Small glutamine-rich tetratricopeptide repeat-containing protein alpha (SGTA), Bos taurus

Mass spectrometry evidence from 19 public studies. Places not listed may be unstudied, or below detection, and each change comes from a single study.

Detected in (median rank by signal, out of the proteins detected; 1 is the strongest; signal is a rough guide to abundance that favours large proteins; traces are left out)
submandibular gland | #570 of 3100 (1 study)
testis | #810 of 4400 (1 study)
cerebral cortex | #470 of 1200 (1 study)
arcuate nucleus | #960 of 4300 (1 study)
soft palate epithelial cells (Bos taurus with Foot-and-mouth disease virus) | #770 of 2400 (1 study)
granulosa cells | #1000 of 4100 (1 study)
vitreous humor | #620 of 1200 (1 study)
anterior pituitary | #1200 of 3800 (1 study)
corpus luteum | #810 of 1700 (1 study)
rumen epithelium | #1100 of 3000 (1 study)
blastocyst | #1100 of 2300 (1 study)
kidney | #1700 of 5200 (1 study)
4-6 cell embryo | #980 of 1600 (1 study)
sperm | #1200 of 2000 (2 studies, 960 to 1500)
cumulus cells | #1300 of 2100 (1 study)
myoblasts | #2600 of 4800 (1 study)

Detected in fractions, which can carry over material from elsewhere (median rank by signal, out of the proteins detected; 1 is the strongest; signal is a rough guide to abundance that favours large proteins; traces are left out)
ovarian medulla, decellularized extracellular matrix | #530 of 2200 (1 study)
endometrium, decellularized extracellular matrix | #530 of 1900 (1 study)
ovarian cortex, decellularized extracellular matrix | #520 of 1900 (1 study)
oviduct, decellularized extracellular matrix | #700 of 2500 (1 study)

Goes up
small extracellular vesicles isolated by ultracentrifugation from foetal bovine serum; heat inactivation after EV depletion vs no heat inactivation: 1.8× (n=3)
small extracellular vesicles isolated by ultracentrifugation from foetal bovine serum; heat inactivation after EV depletion vs heat inactivation before EV depletion: 1.6× (n=3)